## N-trans-Caffeoyltyramine

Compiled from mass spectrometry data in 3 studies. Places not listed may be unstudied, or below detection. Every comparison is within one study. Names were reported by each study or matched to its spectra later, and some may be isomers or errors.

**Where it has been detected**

* plant tissue (Bassia scoparia)  1 study
* plant extract (Cyrtopodium glutiniferum)  1 study
* plant tissue (Persicaria chinensis)  1 study
* leaf (Piper)  1 study
* plant tissue (Portulaca oleracea)  1 study